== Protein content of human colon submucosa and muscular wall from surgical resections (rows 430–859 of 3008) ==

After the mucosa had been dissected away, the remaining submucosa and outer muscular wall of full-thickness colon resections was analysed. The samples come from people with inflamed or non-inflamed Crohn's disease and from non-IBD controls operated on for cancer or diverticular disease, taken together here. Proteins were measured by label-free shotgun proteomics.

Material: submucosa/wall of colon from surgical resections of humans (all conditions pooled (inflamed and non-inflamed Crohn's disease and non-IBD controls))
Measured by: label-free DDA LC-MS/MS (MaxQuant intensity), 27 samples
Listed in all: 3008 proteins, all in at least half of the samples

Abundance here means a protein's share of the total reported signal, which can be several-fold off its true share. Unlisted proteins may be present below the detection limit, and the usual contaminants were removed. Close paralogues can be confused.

SLC25A3 (Solute carrier family 25 member 3): 130 ppm; PSMA7 (Proteasome subunit alpha type-7): 130 ppm; MYOF (Myoferlin): 130 ppm; RPS25 (Small ribosomal subunit protein eS25): 130 ppm; ITIH4 (Inter-alpha-trypsin inhibitor heavy chain H4): 130 ppm; RPS12 (Small ribosomal subunit protein eS12): 130 ppm; EIF5A/EIF5AL1 (Eukaryotic translation initiation factor 5A-1): 130 ppm; SERPINB6 (Serpin B6): 130 ppm; DBNL (Drebrin-like protein): 130 ppm; RPLP0 (Large ribosomal subunit protein uL10): 130 ppm; COX5A (Cytochrome c oxidase subunit 5A, mitochondrial): 130 ppm; ALDH9A1 (4-trimethylaminobutyraldehyde dehydrogenase): 130 ppm; AHCY (Adenosylhomocysteinase): 130 ppm; PEA15 (Astrocytic phosphoprotein PEA-15): 130 ppm; SDHA (Succinate dehydrogenase [ubiquinone] flavoprotein subunit, mitochondrial): 130 ppm; SAMHD1 (Deoxynucleoside triphosphate triphosphohydrolase SAMHD1): 130 ppm.
RPS18 (Small ribosomal subunit protein uS13): 130 ppm; ANXA3 (Annexin A3): 130 ppm; FKBP1A (Peptidyl-prolyl cis-trans isomerase FKBP1A): 120 ppm; HNRNPC/HNRNPCL4/HNRNPCL1/… (Heterogeneous nuclear ribonucleoproteins C1/C2): 120 ppm; ESYT1 (Extended synaptotagmin-1): 120 ppm; LMNB1 (Lamin-B1): 120 ppm; CAPG (Macrophage-capping protein): 120 ppm; BSG (Basigin): 120 ppm; SEPTIN11 (Septin-11): 120 ppm; CSPG4 (Chondroitin sulfate proteoglycan 4): 120 ppm; CD81 (CD81 antigen): 120 ppm; RAB1A (Ras-related protein Rab-1A): 120 ppm; CROCC (Rootletin): 120 ppm; DCTN1 (Dynactin subunit 1): 120 ppm; MAOA (Amine oxidase [flavin-containing] A): 120 ppm; CAST (Calpastatin): 120 ppm.
RAB11FIP1/RAB11FIP2 (Rab11 family-interacting protein 1): 120 ppm, found in 26 of 27; SRI (Sorcin): 120 ppm; TUBB8 (Tubulin beta-8 chain): 120 ppm; SERPINH1 (Serpin H1): 120 ppm; ECH1 (Delta(3,5)-Delta(2,4)-dienoyl-CoA isomerase, mitochondrial): 120 ppm; HADH (Hydroxyacyl-coenzyme A dehydrogenase, mitochondrial): 120 ppm; GNAO1 (Guanine nucleotide-binding protein G(o) subunit alpha): 120 ppm; ILF3 (Interleukin enhancer-binding factor 3): 120 ppm; IGHG4 (Immunoglobulin heavy constant gamma 4): 120 ppm; ATL3 (Atlastin-3): 120 ppm; ATP2A2 (Sarcoplasmic/endoplasmic reticulum calcium ATPase 2): 120 ppm; ENO2 (Gamma-enolase): 110 ppm; RNF40 (E3 ubiquitin-protein ligase BRE1B): 110 ppm; EEF1G (Elongation factor 1-gamma): 110 ppm; RAB11B/RAB11A (Ras-related protein Rab-11B): 110 ppm; TPD52L2 (Tumor protein D54): 110 ppm.
CD44 (CD44 antigen): 110 ppm; RACK1 (Small ribosomal subunit protein RACK1): 110 ppm; AKR1A1 (Aldo-keto reductase family 1 member A1): 110 ppm; PSME2 (Proteasome activator complex subunit 2): 110 ppm; DECR1 (2,4-dienoyl-CoA reductase [(3E)-enoyl-CoA-producing], mitochondrial): 110 ppm; HSD17B10 (3-hydroxyacyl-CoA dehydrogenase type-2): 110 ppm; RPN2 (Dolichyl-diphosphooligosaccharide--protein glycosyltransferase subunit 2): 110 ppm; RPL6 (Large ribosomal subunit protein eL6): 110 ppm; CKMT1A (Creatine kinase U-type, mitochondrial): 110 ppm; RPS9 (Small ribosomal subunit protein uS4): 110 ppm; PSAP (Prosaposin): 110 ppm; ACO1 (Cytoplasmic aconitate hydratase): 110 ppm; PPA1 (Inorganic pyrophosphatase): 110 ppm; ATP5PD (ATP synthase peripheral stalk subunit d, mitochondrial): 110 ppm; XRCC6 (X-ray repair cross-complementing protein 6): 110 ppm; WARS1 (Tryptophan--tRNA ligase, cytoplasmic): 110 ppm.
LDB3 (LIM domain-binding protein 3): 110 ppm; INA (Alpha-internexin): 110 ppm; CNN3 (Calponin-3): 110 ppm; CCT4 (T-complex protein 1 subunit delta): 110 ppm; PGRMC1 (Membrane-associated progesterone receptor component 1): 110 ppm; ASPN (Asporin): 110 ppm; IGKV3-11 (Immunoglobulin kappa variable 3-11): 110 ppm; YWHAH (14-3-3 protein eta): 110 ppm; TPP1 (Tripeptidyl-peptidase 1): 110 ppm; CCT6A (T-complex protein 1 subunit zeta): 110 ppm; XIRP2 (Xin actin-binding repeat-containing protein 2): 110 ppm; VDAC2 (Non-selective voltage-gated ion channel VDAC2): 110 ppm; RPS16 (Small ribosomal subunit protein uS9): 110 ppm; GBP1 (Guanylate-binding protein 1): 110 ppm; ARHGDIB (Rho GDP-dissociation inhibitor 2): 110 ppm; FSIP2 (Fibrous sheath-interacting protein 2): 110 ppm, found in 19 of 27.
CNDP2 (Cytosolic non-specific dipeptidase): 110 ppm; RPS20 (Small ribosomal subunit protein uS10): 110 ppm; RPLP1 (Large ribosomal subunit protein P1): 100 ppm; HDGF (Hepatoma-derived growth factor): 100 ppm; CCT5 (T-complex protein 1 subunit epsilon): 100 ppm; HNRNPA3 (Heterogeneous nuclear ribonucleoprotein A3): 100 ppm; BANF1 (Barrier-to-autointegration factor): 100 ppm; NPC2 (NPC intracellular cholesterol transporter 2): 100 ppm; SLC4A1 (Band 3 anion transport protein): 100 ppm; VPS35 (Vacuolar protein sorting-associated protein 35): 100 ppm; ATP5F1C (ATP synthase F(1) complex subunit gamma, mitochondrial): 100 ppm; RPS2 (Small ribosomal subunit protein uS5): 100 ppm; UCHL1 (Ubiquitin carboxyl-terminal hydrolase isozyme L1): 100 ppm; PSMA5 (Proteasome subunit alpha type-5): 100 ppm; HSPB7 (Heat shock protein beta-7): 100 ppm; FCGBP (IgGFc-binding protein): 100 ppm.
NPTN (Neuroplastin): 100 ppm; ITGAV (Integrin alpha-V): 100 ppm; IGKV4-1 (Immunoglobulin kappa variable 4-1): 100 ppm; GDI1 (Rab GDP dissociation inhibitor alpha): 100 ppm; PGM2 (Phosphopentomutase): 100 ppm; NEXN (Nexilin): 99 ppm; TGM2 (Protein-glutamine gamma-glutamyltransferase 2): 99 ppm; ETFA (Electron transfer flavoprotein subunit alpha, mitochondrial): 99 ppm; RPS19 (Small ribosomal subunit protein eS19): 98 ppm; SCRN1 (Secernin-1): 98 ppm; EPX (Eosinophil peroxidase): 98 ppm, found in 25 of 27; ATP5PO (ATP synthase peripheral stalk subunit OSCP, mitochondrial): 98 ppm; PDLIM4 (PDZ and LIM domain protein 4): 97 ppm; PDLIM5 (PDZ and LIM domain protein 5): 97 ppm; CA2 (Carbonic anhydrase 2): 97 ppm; AIFM1 (Apoptosis-inducing factor 1, mitochondrial): 97 ppm.
PGD (6-phosphogluconate dehydrogenase, decarboxylating): 97 ppm; PSMA6 (Proteasome subunit alpha type-6): 96 ppm; ARPC2 (Actin-related protein 2/3 complex subunit 2): 96 ppm; DDAH1 (N(G),N(G)-dimethylarginine dimethylaminohydrolase 1): 96 ppm; PHGDH (D-3-phosphoglycerate dehydrogenase): 96 ppm; ARPC3 (Actin-related protein 2/3 complex subunit 3): 95 ppm; CRYZ (Quinone oxidoreductase): 95 ppm; GSR (Glutathione reductase, mitochondrial): 95 ppm; HMOX1 (Heme oxygenase 1): 95 ppm, found in 24 of 27; TBCA (Tubulin-specific chaperone A): 95 ppm; PRKAR2A (cAMP-dependent protein kinase type II-alpha regulatory subunit): 94 ppm; HNRNPH1 (Heterogeneous nuclear ribonucleoprotein H): 94 ppm; AZGP1 (Zinc-alpha-2-glycoprotein): 94 ppm; SORBS2 (Sorbin and SH3 domain-containing protein 2): 93 ppm; KTN1 (Kinectin): 93 ppm; RPL11 (Large ribosomal subunit protein uL5): 93 ppm.
NUTF2 (Nuclear transport factor 2): 93 ppm; FUBP1 (Far upstream element-binding protein 1): 92 ppm; CDC42 (Cell division control protein 42 homolog): 92 ppm; DDX39B (Spliceosome RNA helicase DDX39B): 92 ppm; PPP1R12B (Protein phosphatase 1 regulatory subunit 12B): 92 ppm; TCP1 (T-complex protein 1 subunit alpha): 92 ppm; DDX3X (ATP-dependent RNA helicase DDX3X): 92 ppm; NDUFS1 (NADH-ubiquinone oxidoreductase 75 kDa subunit, mitochondrial): 92 ppm; COL12A1 (Collagen alpha-1(XII) chain): 92 ppm; COL18A1 (Collagen alpha-1(XVIII) chain): 91 ppm; DYNC1I2 (Cytoplasmic dynein 1 intermediate chain 2): 91 ppm; C4BPA (C4b-binding protein alpha chain): 91 ppm; PSMB1 (Proteasome subunit beta type-1): 91 ppm; IGLV3-19 (Immunoglobulin lambda variable 3-19): 90 ppm; NAGK (N-acetyl-D-glucosamine kinase): 90 ppm; GAP43 (Neuromodulin): 90 ppm.
CLIP2 (CAP-Gly domain-containing linker protein 2): 90 ppm, found in 24 of 27; AMBP (Protein AMBP): 90 ppm; PSMD2 (26S proteasome non-ATPase regulatory subunit 2): 90 ppm; YBX1 (Y-box-binding protein 1): 89 ppm; FLII (Protein flightless-1 homolog): 89 ppm; GLIPR2 (Golgi-associated plant pathogenesis-related protein 1): 89 ppm; SERPINB1 (Leukocyte elastase inhibitor): 89 ppm; FABP4 (Fatty acid-binding protein, adipocyte): 89 ppm; GNB2 (Guanine nucleotide-binding protein G(I)/G(S)/G(T) subunit beta-2): 88 ppm; QARS1 (Glutamine--tRNA ligase): 87 ppm; BAG2 (BAG family molecular chaperone regulator 2): 87 ppm; MYH10 (Myosin-10): 86 ppm; CAMK2G (Calcium/calmodulin-dependent protein kinase type II subunit gamma): 86 ppm; APRT (Adenine phosphoribosyltransferase): 86 ppm; EML1 (Echinoderm microtubule-associated protein-like 1): 86 ppm; HYOU1 (Hypoxia up-regulated protein 1): 86 ppm.
HNRNPA1/HNRNPA1L2 (Heterogeneous nuclear ribonucleoprotein A1): 85 ppm; SUB1 (Activated RNA polymerase II transcriptional coactivator p15): 85 ppm; DDT/DDTL (D-dopachrome decarboxylase): 84 ppm; PRKAR1A (cAMP-dependent protein kinase type I-alpha regulatory subunit): 84 ppm; SH3GLB2 (Endophilin-B2): 84 ppm; SQOR (Sulfide:quinone oxidoreductase, mitochondrial): 84 ppm; PCBD1 (Pterin-4-alpha-carbinolamine dehydratase): 83 ppm; GPX1 (Glutathione peroxidase 1): 83 ppm; AP2B1 (AP-2 complex subunit beta): 83 ppm; APOC3 (Apolipoprotein C-III): 83 ppm; DHX9 (ATP-dependent RNA helicase A): 83 ppm; SUCLG2 (Succinate--CoA ligase [GDP-forming] subunit beta, mitochondrial): 83 ppm; NCAM1 (Neural cell adhesion molecule 1): 83 ppm; RPS5 (Small ribosomal subunit protein uS7): 82 ppm; NDUFA4 (Cytochrome c oxidase subunit NDUFA4): 82 ppm; TUBA1B (Tubulin alpha-1B chain): 82 ppm.
TXNL1 (Thioredoxin-like protein 1): 82 ppm; GATD3 (Glutamine amidotransferase-like class 1 domain-containing protein 3, mitochondrial): 81 ppm; TUBB6 (Tubulin beta-6 chain): 81 ppm; SND1 (Staphylococcal nuclease domain-containing protein 1): 81 ppm; PSMB4 (Proteasome subunit beta type-4): 81 ppm; EZR (Ezrin): 81 ppm; ARHGAP1 (Rho GTPase-activating protein 1): 81 ppm; PRKDC (DNA-dependent protein kinase catalytic subunit): 80 ppm; ACTR1A (Alpha-centractin): 80 ppm; TPPP3 (Tubulin polymerization-promoting protein family member 3): 80 ppm; RAB23 (Ras-related protein Rab-23): 80 ppm; B2M (Beta-2-microglobulin): 80 ppm; ASPH (Aspartyl/asparaginyl beta-hydroxylase): 79 ppm; LRPPRC (Leucine-rich PPR motif-containing protein, mitochondrial): 79 ppm; MAP1B (Microtubule-associated protein 1B): 79 ppm; LAMA5 (Laminin subunit alpha-5): 79 ppm.
LRG1 (Leucine-rich alpha-2-glycoprotein): 79 ppm; MT-CO2 (Cytochrome c oxidase subunit 2): 79 ppm; GGCT (Gamma-glutamylcyclotransferase): 79 ppm, found in 24 of 27; PSMB2 (Proteasome subunit beta type-2): 79 ppm; RBMX (RNA-binding motif protein, X chromosome): 78 ppm; L1CAM (Neural cell adhesion molecule L1): 78 ppm; ORM2 (Alpha-1-acid glycoprotein 2): 78 ppm; TMPO (Lamina-associated polypeptide 2, isoforms beta/gamma): 78 ppm; IGLV3-21 (Immunoglobulin lambda variable 3-21): 78 ppm; MTHFD1 (C-1-tetrahydrofolate synthase, cytoplasmic): 78 ppm; CFL2 (Cofilin-2): 78 ppm; AARS1 (Alanine--tRNA ligase, cytoplasmic): 78 ppm; PDHA1 (Pyruvate dehydrogenase E1 component subunit alpha, somatic form, mitochondrial): 78 ppm; HLA-B (HLA class I histocompatibility antigen, B alpha chain): 78 ppm; CAPZA2 (F-actin-capping protein subunit alpha-2): 77 ppm; SERPINF2 (Alpha-2-antiplasmin): 77 ppm.
SHROOM3 (Protein Shroom3): 77 ppm, found in 21 of 27; STAT1 (Signal transducer and activator of transcription 1-alpha/beta): 77 ppm; SFPQ (Splicing factor, proline- and glutamine-rich): 77 ppm; FASN (Fatty acid synthase): 77 ppm; FABP1 (Fatty acid-binding protein, liver): 77 ppm; PFKM (ATP-dependent 6-phosphofructokinase, muscle type): 76 ppm; FTL (Ferritin light chain): 76 ppm; TMEM43 (Transmembrane protein 43): 76 ppm; UGP2 (UTP--glucose-1-phosphate uridylyltransferase): 75 ppm; RPL10A (Large ribosomal subunit protein uL1): 75 ppm; HNRNPUL2 (Heterogeneous nuclear ribonucleoprotein U-like protein 2): 75 ppm; GNAS (Guanine nucleotide-binding protein G(s) subunit alpha isoforms short): 75 ppm; VDAC1 (Non-selective voltage-gated ion channel VDAC1): 75 ppm; EEA1 (Early endosome antigen 1): 75 ppm; HUWE1 (E3 ubiquitin-protein ligase HUWE1): 74 ppm; EIF3A (Eukaryotic translation initiation factor 3 subunit A): 74 ppm.
RAC2 (Ras-related C3 botulinum toxin substrate 2): 74 ppm; CTSB (Cathepsin B): 74 ppm; IDH3A (Isocitrate dehydrogenase [NAD] subunit alpha, mitochondrial): 73 ppm; CNP (2',3'-cyclic-nucleotide 3'-phosphodiesterase): 73 ppm; PSMA3 (Proteasome subunit alpha type-3): 73 ppm; RPL7 (Large ribosomal subunit protein uL30): 73 ppm; SORBS3 (Vinexin): 72 ppm, found in 26 of 27; IGKV1-5 (Immunoglobulin kappa variable 1-5): 72 ppm; HBG1 (Hemoglobin subunit gamma-1): 72 ppm; ECHS1 (Enoyl-CoA hydratase, mitochondrial): 72 ppm; CDC37 (Hsp90 co-chaperone Cdc37): 72 ppm; SLC25A4 (ADP/ATP translocase 1): 72 ppm; ERP29 (Endoplasmic reticulum resident protein 29): 72 ppm; RAB5B (Ras-related protein Rab-5B): 72 ppm; REEP5 (Receptor expression-enhancing protein 5): 72 ppm; ATP5MG (ATP synthase F(0) complex subunit g, mitochondrial): 71 ppm.
LRP1 (Prolow-density lipoprotein receptor-related protein 1): 71 ppm; PRKCA (Protein kinase C alpha type): 71 ppm; CYB5A (Cytochrome b5): 71 ppm; PCYOX1 (Prenylcysteine oxidase 1): 71 ppm; GRHPR (Glyoxylate reductase/hydroxypyruvate reductase): 71 ppm; CAP2 (Adenylyl cyclase-associated protein 2): 71 ppm; PGLS (6-phosphogluconolactonase): 70 ppm; HINT1 (Adenosine 5'-monophosphoramidase HINT1): 70 ppm; ANP32A (Acidic leucine-rich nuclear phosphoprotein 32 family member A): 70 ppm; PDLIM1 (PDZ and LIM domain protein 1): 70 ppm; AK2 (Adenylate kinase 2, mitochondrial): 70 ppm; EPHX1 (Epoxide hydrolase 1): 69 ppm; MTAP (S-methyl-5'-thioadenosine phosphorylase): 69 ppm; HIBADH (3-hydroxyisobutyrate dehydrogenase, mitochondrial): 69 ppm; SKP1 (S-phase kinase-associated protein 1): 69 ppm; PCBP2 (Poly(rC)-binding protein 2): 69 ppm.
ERP44 (Endoplasmic reticulum resident protein 44): 69 ppm; SERPINF1 (Pigment epithelium-derived factor): 69 ppm; RPL18 (Large ribosomal subunit protein eL18): 68 ppm; TP53BP1 (TP53-binding protein 1): 68 ppm, found in 23 of 27; GSTM2 (Glutathione S-transferase Mu 2): 67 ppm; SUCLA2 (Succinate--CoA ligase [ADP-forming] subunit beta, mitochondrial): 67 ppm; DUSP3 (Dual specificity protein phosphatase 3): 67 ppm, found in 26 of 27; MXRA7 (Matrix-remodeling-associated protein 7): 67 ppm; AKR1B1 (Aldo-keto reductase family 1 member B1): 66 ppm; OXCT1 (Succinyl-CoA:3-ketoacid coenzyme A transferase 1, mitochondrial): 66 ppm; GLOD4 (Glyoxalase domain-containing protein 4): 66 ppm; IRAG1 (Inositol 1,4,5-triphosphate receptor associated 1): 66 ppm; DDX17 (Probable ATP-dependent RNA helicase DDX17): 66 ppm; UQCRFS1/UQCRFS1P1 (Cytochrome b-c1 complex subunit Rieske, mitochondrial): 65 ppm; PPA2 (Inorganic pyrophosphatase 2, mitochondrial): 65 ppm; HLA-DRA (HLA class II histocompatibility antigen, DR alpha chain): 65 ppm.
RPL13 (Large ribosomal subunit protein eL13): 65 ppm; SDHB (Succinate dehydrogenase [ubiquinone] iron-sulfur subunit, mitochondrial): 65 ppm; S100A13 (Protein S100-A13): 64 ppm; CD59 (CD59 glycoprotein): 64 ppm, found in 26 of 27; ARPC4 (Actin-related protein 2/3 complex subunit 4): 64 ppm; RPL5 (Large ribosomal subunit protein uL18): 63 ppm; AKR7A2 (Aflatoxin B1 aldehyde reductase member 2): 63 ppm; COL4A2 (Collagen alpha-2(IV) chain): 63 ppm; PACSIN2 (Protein kinase C and casein kinase substrate in neurons protein 2): 63 ppm; VARS1 (Valine--tRNA ligase): 63 ppm; EFHD2 (EF-hand domain-containing protein D2): 63 ppm; NME2/NME2P1 (Nucleoside diphosphate kinase B): 63 ppm; PSMA2 (Proteasome subunit alpha type-2): 62 ppm; IPO5 (Importin-5): 62 ppm; EIF4A2 (Eukaryotic initiation factor 4A-II): 62 ppm; HEBP2 (Heme-binding protein 2): 62 ppm.
PSMA4 (Proteasome subunit alpha type-4): 62 ppm; CLTB (Clathrin light chain B): 62 ppm; BAG3 (BAG family molecular chaperone regulator 3): 62 ppm; RNPEP (Aminopeptidase B): 61 ppm; RAB6A (Ras-related protein Rab-6A): 61 ppm; RPS21 (Small ribosomal subunit protein eS21): 61 ppm; RTCB (RNA-splicing ligase RtcB homolog): 61 ppm; EPRS1 (Bifunctional glutamate/proline--tRNA ligase): 60 ppm; SLC25A24 (Mitochondrial adenyl nucleotide antiporter SLC25A24): 60 ppm; DDX1 (ATP-dependent RNA helicase DDX1): 60 ppm; PCMT1 (Protein-L-isoaspartate(D-aspartate) O-methyltransferase): 60 ppm; VAMP3 (Vesicle-associated membrane protein 3): 60 ppm; RAB14 (Ras-related protein Rab-14): 60 ppm; CYC1 (Cytochrome c1, heme protein, mitochondrial): 60 ppm; HDLBP (Vigilin): 59 ppm; C5 (Complement C5): 59 ppm.
RTN3 (Reticulon-3): 59 ppm; TPT1 (Translationally-controlled tumor protein): 59 ppm; GYG1 (Glycogenin-1): 59 ppm; PARP1 (Poly [ADP-ribose] polymerase 1): 59 ppm; CAPZA1 (F-actin-capping protein subunit alpha-1): 59 ppm; POTEE/POTEF (POTE ankyrin domain family member E): 59 ppm; ASS1 (Argininosuccinate synthase): 59 ppm; NNT (NAD(P) transhydrogenase, mitochondrial): 59 ppm; FSCN1 (Fascin): 58 ppm; AFM (Afamin): 58 ppm; ALDH7A1 (Alpha-aminoadipic semialdehyde dehydrogenase): 58 ppm; C9 (Complement component C9): 58 ppm; LRRFIP1 (Leucine-rich repeat flightless-interacting protein 1): 58 ppm; GNAQ (Guanine nucleotide-binding protein G(q) subunit alpha): 58 ppm; SYNCRIP (Heterogeneous nuclear ribonucleoprotein Q): 58 ppm; ITGB2 (Integrin beta-2): 58 ppm, found in 25 of 27.
LIMS1 (LIM and senescent cell antigen-like-containing domain protein 1): 58 ppm; SUCLG1 (Succinate--CoA ligase [ADP/GDP-forming] subunit alpha, mitochondrial): 57 ppm; PABPC1/PABPC3 (Polyadenylate-binding protein 1): 57 ppm; RPS8 (Small ribosomal subunit protein eS8): 57 ppm; CTNNA1 (Catenin alpha-1): 57 ppm; IMPDH2 (Inosine-5'-monophosphate dehydrogenase 2): 57 ppm; EIF2S3/EIF2S3B (Eukaryotic translation initiation factor 2 subunit 3): 57 ppm; DNPEP (Aspartyl aminopeptidase): 57 ppm; LYZ (Lysozyme C): 57 ppm; CCT7 (T-complex protein 1 subunit eta): 57 ppm; LASP1 (LIM and SH3 domain protein 1): 57 ppm; EHBP1L1 (EH domain-binding protein 1-like protein 1): 57 ppm; OSBP (Oxysterol-binding protein 1): 57 ppm; NSFL1C (NSFL1 cofactor p47): 56 ppm; ADD1 (Alpha-adducin): 56 ppm; AAMDC (Mth938 domain-containing protein): 56 ppm, found in 26 of 27.
STX7 (Syntaxin-7): 56 ppm; TPR (Nucleoprotein TPR): 55 ppm; PLIN1 (Perilipin-1): 55 ppm; SBDS (Ribosome maturation protein SBDS): 55 ppm; LANCL1 (Glutathione S-transferase LANCL1): 55 ppm, found in 26 of 27; MAPK1 (Mitogen-activated protein kinase 1): 55 ppm; ALDH6A1 (Methylmalonate-semialdehyde/malonate-semialdehyde dehydrogenase [acylating], mitochondrial): 55 ppm; ALAD (Delta-aminolevulinic acid dehydratase): 55 ppm; TMEM109 (Voltage-gated monoatomic cation channel TMEM109): 55 ppm; NAP1L4 (Nucleosome assembly protein 1-like 4): 55 ppm; SGCD (Delta-sarcoglycan): 55 ppm; RPL23A (Large ribosomal subunit protein uL23): 54 ppm; COPA (Coatomer subunit alpha): 54 ppm; EIF3B (Eukaryotic translation initiation factor 3 subunit B): 54 ppm; DYSF (Dysferlin): 54 ppm; PSMD9 (26S proteasome non-ATPase regulatory subunit 9): 54 ppm.
STMN1 (Stathmin): 54 ppm; ENAH (Protein enabled homolog): 54 ppm; USP14 (Ubiquitin carboxyl-terminal hydrolase 14): 54 ppm; CORO1B (Coronin-1B): 54 ppm; AK4 (Adenylate kinase 4, mitochondrial): 53 ppm; JPH2 (Junctophilin-2): 53 ppm; PRDX4 (Peroxiredoxin-4): 53 ppm; PA2G4 (Proliferation-associated protein 2G4): 53 ppm; SEC31A (Protein transport protein Sec31A): 53 ppm; SNX6 (Sorting nexin-6): 53 ppm; ATP1B1 (Sodium/potassium-transporting ATPase subunit beta-1): 53 ppm; RAB10 (Ras-related protein Rab-10): 53 ppm; AK3 (GTP:AMP phosphotransferase AK3, mitochondrial): 53 ppm; EPB41L3 (Band 4.1-like protein 3): 53 ppm; ATIC (Bifunctional purine biosynthesis protein ATIC): 52 ppm; PML (Protein PML): 52 ppm.
PLS3 (Plastin-3): 52 ppm; HRG (Histidine-rich glycoprotein): 52 ppm; DYNC1LI2 (Cytoplasmic dynein 1 light intermediate chain 2): 52 ppm; SPTB (Spectrin beta chain, erythrocytic): 52 ppm; SLK (STE20-like serine/threonine-protein kinase): 51 ppm; EIF2S1 (Eukaryotic translation initiation factor 2 subunit 1): 51 ppm; HMGB2 (High mobility group protein B2): 51 ppm; DTNA (Dystrobrevin alpha): 51 ppm; CD99 (CD99 antigen): 50 ppm, found in 26 of 27; BLVRA (Biliverdin reductase A): 50 ppm; PDHB (Pyruvate dehydrogenase E1 component subunit beta, mitochondrial): 50 ppm; SH3BGRL3 (SH3 domain-binding glutamic acid-rich-like protein 3): 50 ppm; ARPC5 (Actin-related protein 2/3 complex subunit 5): 50 ppm; GPD1L (Glycerol-3-phosphate dehydrogenase 1-like protein): 49 ppm; GBP2 (Guanylate-binding protein 2): 49 ppm; SSB (Lupus La protein): 49 ppm.
SET/SETSIP (Protein SET): 49 ppm; PSMB7 (Proteasome subunit beta type-7): 49 ppm; OXSR1 (Serine/threonine-protein kinase OSR1): 49 ppm; PTPRC (Receptor-type tyrosine-protein phosphatase C): 49 ppm, found in 25 of 27; ROCK1 (Rho-associated protein kinase 1): 49 ppm; SARS1 (Serine--tRNA ligase, cytoplasmic): 49 ppm; RARS1 (Arginine--tRNA ligase, cytoplasmic): 48 ppm; PSMC5 (26S proteasome regulatory subunit 8): 48 ppm; TXNRD1 (Thioredoxin reductase 1, cytoplasmic): 48 ppm; SLC25A5 (ADP/ATP translocase 2): 48 ppm; MAP1A (Microtubule-associated protein 1A): 48 ppm, found in 26 of 27; GPD1 (Glycerol-3-phosphate dehydrogenase [NAD(+)], cytoplasmic): 48 ppm, found in 25 of 27; DDOST (Dolichyl-diphosphooligosaccharide--protein glycosyltransferase 48 kDa subunit): 48 ppm; EFEMP1 (EGF-containing fibulin-like extracellular matrix protein 1): 48 ppm; PGRMC2 (Membrane-associated progesterone receptor component 2): 48 ppm; PDGFRB (Platelet-derived growth factor receptor beta): 48 ppm, found in 25 of 27.
SEC23A (Protein transport protein Sec23A): 48 ppm; SNX1 (Sorting nexin-1): 47 ppm; PNP (Purine nucleoside phosphorylase): 47 ppm; PTPA (Serine/threonine-protein phosphatase 2A activator): 47 ppm; EIF4G1 (Eukaryotic translation initiation factor 4 gamma 1): 47 ppm; CSRP2 (Cysteine and glycine-rich protein 2): 47 ppm; MYL12A (Myosin regulatory light chain 12A): 47 ppm; NUDC (Nuclear migration protein nudC): 47 ppm; RPL15 (Large ribosomal subunit protein eL15): 47 ppm; ARF4 (ADP-ribosylation factor 4): 47 ppm; DNM2 (Dynamin-2): 46 ppm; PTGES3 (Prostaglandin E synthase 3): 46 ppm; ACOT1/ACOT2 (Acyl-coenzyme A thioesterase 1): 46 ppm; SNX2 (Sorting nexin-2): 46 ppm; XPO1 (Exportin-1): 46 ppm; EIF3C/EIF3CL (Eukaryotic translation initiation factor 3 subunit C): 46 ppm.
SRSF2 (Serine/arginine-rich splicing factor 2): 46 ppm; APOC1 (Apolipoprotein C-I): 46 ppm; AFG3L2 (Mitochondrial inner membrane m-AAA protease component AFG3L2): 46 ppm; DARS1 (Aspartate--tRNA ligase, cytoplasmic): 46 ppm, found in 26 of 27; AGT (Angiotensinogen): 46 ppm; SEC22B (Vesicle-trafficking protein SEC22b): 46 ppm; H2AZ2/H2AZ1 (Histone H2A.V): 45 ppm; LMAN2 (Vesicular integral-membrane protein VIP36): 45 ppm; CNN2 (Calponin-2): 45 ppm; CD74 (HLA class II histocompatibility antigen gamma chain): 45 ppm; CACNA2D1 (Voltage-dependent calcium channel subunit alpha-2/delta-1): 45 ppm; GPX3 (Glutathione peroxidase 3): 45 ppm; COPB1 (Coatomer subunit beta): 45 ppm, found in 26 of 27; TOMM70 (Mitochondrial import receptor subunit TOM70): 45 ppm.